## Proteins of whole mouse brain lysate (1 to 340 of 3064)

A whole mouse brain was lysed in deoxycholate detergent and digested with trypsin. The same 100 ng peptide digest was injected repeatedly on a short nanoLC column coupled to an Orbitrap, in a study testing a gas-curtain device that keeps contaminant ions out of the mass spectrometer inlet. The protein list therefore reflects one animal's brain, sampled by repeated runs.

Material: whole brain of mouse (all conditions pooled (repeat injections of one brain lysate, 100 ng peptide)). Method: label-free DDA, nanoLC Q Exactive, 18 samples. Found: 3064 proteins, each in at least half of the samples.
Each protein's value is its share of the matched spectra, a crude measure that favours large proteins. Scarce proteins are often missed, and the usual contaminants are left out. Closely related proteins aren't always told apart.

Tubb4b [P68372]; 1.1%
Sptan1 [P16546]; 0.95%
Atp1a3 [Q6PIC6]; 0.73%
Sptbn1 [Q62261]; 0.73%
Tuba4a [P68368]; 0.72%
Actb [P60710]; 0.72%
Dync1h1 [Q9JHU4]; 0.66%
Ckb [Q04447]; 0.58%
Cltc [Q68FD5]; 0.48%
Atp5f1b [P56480]; 0.47%
Map1a [Q9QYR6]; 0.43%
Plec [Q9QXS1]; 0.41%
Mbp [P04370]; 0.4%
Ank2 [Q8C8R3]; 0.39%
Map2 [P20357]; 0.38%
Sptbn2 [Q68FG2]; 0.38%
Eno1 [P17182]; 0.35%
Stxbp1 [O08599]; 0.34%
Hspa8 [P63017]; 0.33%
Dpysl2 [O08553]; 0.33%
Atp5f1a [Q03265]; 0.33%
Dnm1 [P39053]; 0.32%
Bsn [O88737]; 0.31%
Myh10 [Q61879]; 0.29%
Nefm [P08553]; 0.29%
Pkm [P52480]; 0.28%
Gapdh [P16858]; 0.28%
Map1b [P14873]; 0.28%
Syn1 [O88935]; 0.28%
Itpr1 [P11881]; 0.28%
Slc1a2 [P43006]; 0.27%
Aco2 [Q99KI0]; 0.27%
Cnp [P16330]; 0.26%
Map6 [Q7TSJ2]; 0.26%
Atp6v1a [P50516]; 0.26%
Nsf [P46460]; 0.26%
Ywhae [P62259]; 0.25%
Hsp90ab1 [P11499]; 0.25%
Atp2b2 [Q9R0K7]; 0.25%
Hk1 [P17710]; 0.23%
Aldoa [P05064]; 0.23%
Epb41l3 [Q9WV92]; 0.23%
Atp1a2 [Q6PIE5]; 0.22%
Atp1a1 [Q8VDN2]; 0.22%
Ap2b1 [Q9DBG3]; 0.22%
Pgk1 [P09411]; 0.21%
Nefl [P08551]; 0.21%
Immt [Q8CAQ8]; 0.21%
Tuba1b [P05213]; 0.21%
Calm1 [P0DP26]; 0.2%
Ina [P46660]; 0.2%
Myo5a [Q99104]; 0.2%
Vcp [Q01853]; 0.2%
Ap2a1 [P17426]; 0.2%
Uba1 [Q02053]; 0.19%
Stx1b [P61264]; 0.19%
Gnao1 [P18872]; 0.19%
Synj1 [Q8CHC4]; 0.19%
Tubb4a [Q9D6F9]; 0.19%
H2bc4 [Q6ZWY9]; 0.18%
Ncam1 [P13595]; 0.18%
Pygb [Q8CI94]; 0.18%
Atp2a2 [O55143]; 0.18%
Hba-a1 [Q91VB8]; 0.18%
Ywhaz [P63101]; 0.18%
Ldhb [P16125]; 0.18%
Actn4 [P57780]; 0.18%
Ogdh [Q60597]; 0.18%
Crmp1 [P97427]; 0.18%
Cntn1 [P12960]; 0.18%
Ppia [P17742]; 0.18%
Pclo [Q9QYX7]; 0.18%
Tnr [Q8BYI9]; 0.17%
Nefh [P19246]; 0.17%
Fasn [P19096]; 0.17%
Dnm1l [Q8K1M6]; 0.17%
Hspa4 [Q61316]; 0.17%
Ppp2r1a [Q76MZ3]; 0.17%
Eno2 [P17183]; 0.16%
Atp6v1b2 [P62814]; 0.16%
Glud1 [P26443]; 0.16%
Eef2 [P58252]; 0.16%
Tuba1a [P68369]; 0.16%
Slc25a5 [P51881]; 0.16%
Hspa9 [P38647]; 0.16%
Aldoc [P05063]; 0.16%
Mdh2 [P08249]; 0.16%
Hspd1 [P63038]; 0.16%
Gpi [P06745]; 0.15%
Cand1 [Q6ZQ38]; 0.15%
Hsp90aa1 [P07901]; 0.15%
Cadps [Q80TJ1]; 0.15%
Syn2 [Q64332]; 0.15%
Gfap [P03995]; 0.15%
Tubb3 [Q9ERD7]; 0.15%
Camk2b [P28652]; 0.15%
Dmxl2 [Q8BPN8]; 0.15%
Stip1 [Q60864]; 0.15%
Plp1 [P60202]; 0.14%
Atp1b1 [P14094]; 0.14%
Syngap1 [F6SEU4]; 0.14%
Got2 [P05202]; 0.14%
Actn1 [Q7TPR4]; 0.14%
Pfkm [P47857]; 0.14%
Acta2 [P62737]; 0.14%
Snap25 [P60879]; 0.14%
Basp1 [Q91XV3]; 0.14%
Tubb2a [Q7TMM9]; 0.14%
Tubb5 [P99024]; 0.14%
Slc25a12 [Q8BH59]; 0.14%
Atp6v0a1 [Q9Z1G4]; 0.14%
Cox6c [Q9CPQ1]; 0.14%
Macf1 [Q9QXZ0]; 0.14%
Slc12a5 [Q91V14]; 0.13%
Hnrnpa2b1 [O88569]; 0.13%
Ndufs1 [Q91VD9]; 0.13%
Glul [P15105]; 0.13%
Tpi1 [P17751]; 0.13%
Anxa6 [P14824]; 0.13%
Nfasc [Q810U3]; 0.13%
Ppp3ca [P63328]; 0.13%
Mdh1 [P14152]; 0.13%
Gpd2 [Q64521]; 0.13%
Camk2a [P11798]; 0.13%
Nckap1 [P28660]; 0.13%
Pgam1 [Q9DBJ1]; 0.13%
Opa1 [P58281]; 0.13%
Hspa4l [P48722]; 0.13%
Vdac1 [Q60932]; 0.13%
Abat [P61922]; 0.13%
Cfl1 [P18760]; 0.13%
Acly [Q91V92]; 0.12%
Syt1 [P46096]; 0.12%
Rtn4 [Q99P72]; 0.12%
Vim [P20152]; 0.12%
Hspa5 [P20029]; 0.12%
Hsph1 [Q61699]; 0.12%
Pdha1 [P35486]; 0.12%
Gap43 [P06837]; 0.12%
Bin1 [O08539]; 0.12%
Npepps [Q11011]; 0.12%
Srcin1 [Q9QWI6]; 0.12%
Septin7 [O55131]; 0.12%
Uqcrc1 [Q9CZ13]; 0.12%
Tufm [Q8BFR5]; 0.12%
Idh3b [Q91VA7]; 0.12%
Sh3gl2 [Q62420]; 0.12%
Ahcyl1 [Q80SW1]; 0.11%
Sdha [Q8K2B3]; 0.11%
Slc1a3 [P56564]; 0.11%
Plcb1 [Q9Z1B3]; 0.11%
Septin5 [Q9Z2Q6]; 0.11%
Cct2 [P80314]; 0.11%
Got1 [P05201]; 0.11%
Snap91 [Q61548]; 0.11%
Ncdn [Q9Z0E0]; 0.11%
Eef1a2 [P62631]; 0.11%
Cyfip2 [Q5SQX6]; 0.11%
Tkt [P40142]; 0.11%
Ap2a2 [P17427]; 0.11%
Usp5 [P56399]; 0.11%
Pfkp [Q9WUA3]; 0.11%
Cs [Q9CZU6]; 0.11%
Atp6v1c1 [Q9Z1G3]; 0.11%
Gstm1 [P10649]; 0.11%
Tf [Q921I1]; 0.11%
Pacsin1 [Q61644]; 0.11%
Hspa12a [Q8K0U4]; 0.11%
Idh3a [Q9D6R2]; 0.11%
Ap2m1 [P84091]; 0.11%
Pdia3 [P27773]; 0.11%
Ckmt1 [P30275]; 0.11%
Dlg4 [Q62108]; 0.11%
Hnrnpk [P61979]; 0.1%
Epb41l1 [Q9Z2H5]; 0.1%
Myh9 [Q8VDD5]; 0.1%
Rap1gds1 [E9Q912]; 0.1%
Dld [O08749]; 0.1%
Oxr1 [Q4KMM3]; 0.1%
Prdx6 [O08709]; 0.1%
Vsnl1 [P62761]; 0.1%
Atp6v1h [Q8BVE3]; 0.1%
Aldh1l1 [Q8R0Y6]; 0.1%
Dlat [Q8BMF4]; 0.1%
Canx [P35564]; 0.1%
Gdi2 [Q61598]; 0.1%
Dctn1 [O08788]; 0.1%
Cct8 [P42932]; 0.1%
Map4 [P27546]; 0.1%
Kif5c [P28738]; 0.098%
Gprin1 [Q3UNH4]; 0.098%
Pc [Q05920]; 0.097%
Rtn3 [Q9ES97]; 0.097%
Amph [Q7TQF7]; 0.097%
Prkcg [P63318]; 0.097%
Clasp2 [Q8BRT1]; 0.097%
Uqcrc2 [Q9DB77]; 0.096%
Pdhb [Q9D051]; 0.095%
Fh [P97807]; 0.095%
Ldha [P06151]; 0.094%
Gnb1 [P62874]; 0.094%
Mapk1 [P63085]; 0.094%
Matr3 [Q8K310]; 0.093%
Aak1 [Q3UHJ0]; 0.093%
Hpcal1 [P62748]; 0.092%
Kpnb1 [P70168]; 0.092%
Napb [P28663]; 0.092%
Prdx5 [P99029]; 0.091%
Acat1 [Q8QZT1]; 0.091%
Dlg2 [Q91XM9]; 0.091%
Fscn1 [Q61553]; 0.091%
Mapt [P10637]; 0.09%
Rtn1 [Q8K0T0]; 0.09%
Cct3 [P80318]; 0.09%
Lmna [P48678]; 0.089%
Tagln3 [Q9R1Q8]; 0.089%
Atp5pd [Q9DCX2]; 0.088%
Hadha [Q8BMS1]; 0.088%
Pgm1 [Q9D0F9]; 0.088%
Slc3a2 [P10852]; 0.088%
Gls [D3Z7P3]; 0.088%
Aldh5a1 [Q8BWF0]; 0.087%
Pi4ka [E9Q3L2]; 0.087%
Cct4 [P80315]; 0.087%
Ca2 [P00920]; 0.087%
Cacna2d1 [O08532]; 0.087%
Tln2 [Q71LX4]; 0.086%
Gda [Q9R111]; 0.086%
Tomm70 [Q9CZW5]; 0.086%
Hsp90b1 [P08113]; 0.086%
Pygm [Q9WUB3]; 0.086%
Atp2b1 [G5E829]; 0.086%
Calr [P14211]; 0.086%
Sucla2 [Q9Z2I9]; 0.086%
Add1 [Q9QYC0]; 0.086%
Vps35 [Q9EQH3]; 0.085%
Dpysl4 [O35098]; 0.085%
Uchl1 [Q9R0P9]; 0.085%
Atp6v1e1 [P50518]; 0.085%
Dbn1 [Q9QXS6]; 0.084%
Ndufv1 [Q91YT0]; 0.084%
Gdi1 [P50396]; 0.083%
Map2k1 [P31938]; 0.083%
Add2 [Q9QYB8]; 0.083%
Dnm3 [Q8BZ98]; 0.083%
Nptn [P97300]; 0.083%
Ctnna2 [Q61301]; 0.083%
Usp9x [P70398]; 0.083%
Ogdhl [E9Q7L0]; 0.083%
Ctnnb1 [Q02248]; 0.082%
Ctnnd2 [O35927]; 0.082%
Tcp1 [P11983]; 0.082%
Calb2 [Q08331]; 0.082%
Gpd1 [P13707]; 0.081%
Rph3a [P47708]; 0.081%
Ywhag [P61982]; 0.081%
Ywhaq [P68254]; 0.081%
Lrpprc [Q6PB66]; 0.08%
Bcan [Q61361]; 0.08%
Septin11 [Q8C1B7]; 0.08%
Prkcb [P68404]; 0.08%
Hnrnpa3 [Q8BG05]; 0.08%
Tpm3-rs7 [D3Z2H9]; 0.079%
Aars1 [Q8BGQ7]; 0.079%
Homer1 [Q9Z2Y3]; 0.078%
Phf24 [Q80TL4]; 0.078%
Mag [P20917]; 0.078%
Dpysl3 [Q62188]; 0.078%
Eef1g [Q9D8N0]; 0.078%
Ddah1 [Q9CWS0]; 0.078%
Ehd3 [Q9QXY6]; 0.078%
Wdr7 [Q920I9]; 0.077%
Ap3b2 [Q9JME5]; 0.077%
H4c1 [P62806]; 0.077%
Ank3 [G5E8K5]; 0.077%
Ipo5 [Q8BKC5]; 0.077%
P4hb [P09103]; 0.077%
Atp5po [Q9DB20]; 0.077%
Slc25a3 [Q8VEM8]; 0.077%
Nrcam [Q810U4]; 0.077%
Phyhipl [Q8BGT8]; 0.076%
Oxct1 [Q9D0K2]; 0.076%
Slc4a4 [O88343]; 0.076%
Lmnb1 [P14733]; 0.075%
Myo18a [Q9JMH9]; 0.075%
Cox4i1 [P19783]; 0.075%
Slc25a4 [P48962]; 0.075%
Nme1 [P15532]; 0.075%
Wdr1 [O88342]; 0.074%
Pvalb [P32848]; 0.074%
Vcl [Q64727]; 0.074%
Cap1 [P40124]; 0.073%
Mtco2 [P00405]; 0.073%
Atp5f1c [Q91VR2]; 0.072%
Camkv [Q3UHL1]; 0.072%
Pebp1 [P70296]; 0.072%
Sv2b [Q8BG39]; 0.072%
Pcbp1 [P60335]; 0.072%
Qdpr [Q8BVI4]; 0.071%
Hyou1 [Q9JKR6]; 0.071%
Lrp1 [Q91ZX7]; 0.071%
Baiap2 [Q8BKX1]; 0.071%
Atp2b3 [Q0VF55]; 0.07%
Calb1 [P12658]; 0.07%
Suclg1 [Q9WUM5]; 0.07%
Scrn1 [Q9CZC8]; 0.07%
Dnajc6 [Q80TZ3]; 0.07%
Phb1 [P67778]; 0.07%
H2ax [P27661]; 0.07%
Epb41l2 [O70318]; 0.07%
Ncan [P55066]; 0.069%
Ak1 [Q9R0Y5]; 0.069%
Anxa5 [P48036]; 0.069%
Pde2a [Q922S4]; 0.069%
Cyc1 [Q9D0M3]; 0.069%
Ppp1ca [P62137]; 0.068%
Aldh6a1 [Q9EQ20]; 0.068%
Sfxn3 [Q91V61]; 0.068%
Gria2 [P23819]; 0.068%
Pak1 [O88643]; 0.068%
Idh1 [O88844]; 0.068%
Ndrg2 [Q9QYG0]; 0.068%
Tmod2 [Q9JKK7]; 0.068%
Lsamp [Q8BLK3]; 0.068%
Mog [Q61885]; 0.068%
Prdx1 [P35700]; 0.068%
Sptb [P15508]; 0.068%
Sirt2 [Q8VDQ8]; 0.067%
Idh2 [P54071]; 0.067%
Rab3a [P63011]; 0.067%
Rhoa [Q9QUI0]; 0.067%
Capzb [P47757]; 0.067%
Lta4h [P24527]; 0.067%
Sdhb [Q9CQA3]; 0.067%
Slc4a10 [Q5DTL9]; 0.067%
Cttn [Q60598]; 0.067%
Sirpa [P97797]; 0.067%
Cycs [P62897]; 0.067%
Acsl6 [Q91WC3]; 0.066%
Psmd2 [Q8VDM4]; 0.066%

The top of the list is dominated by cytoskeletal, neuronal and myelin proteins, including tubulins, non-erythrocytic spectrins, the neuronal sodium pump subunit Atp1a3, creatine kinase B, myelin basic protein and the synaptic proteins Stxbp1, Syn1 and bassoon. Values are shares of all assigned spectra, not absolute amounts, and the replicates are repeat injections of one animal's lysate. Because abundance here is estimated from spectrum counts, very large proteins such as dynein heavy chain, plectin and bassoon tend to rank higher than their molar amounts would place them.